Title: Pseudomonas aeruginosa gbdR, HTH-type transcriptional regulator GbdR [A0A0H2ZIC3]

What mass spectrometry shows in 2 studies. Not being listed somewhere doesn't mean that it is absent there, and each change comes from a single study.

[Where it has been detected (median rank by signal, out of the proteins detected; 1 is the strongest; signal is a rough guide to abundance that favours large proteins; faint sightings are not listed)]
- cultured cells — #1700 of 4100 (1 study)

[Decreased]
- Pseudomonas aeruginosa UCBPP-PA14 cells in MOPS minimal medium; transition to carbon starvation (immediately after switch) vs 48 h nitrogen starvation: 3.8-fold (n=4)
- Pseudomonas aeruginosa UCBPP-PA14 cells in MOPS minimal medium; 24 h carbon starvation (after nitrogen starvation) vs 48 h nitrogen starvation: quantified only in Nitrogen starved (n=4)
- Pseudomonas aeruginosa UCBPP-PA14 cells in MOPS minimal medium; nutrient-replete growth vs 48 h nitrogen starvation: 4.6-fold (n=4)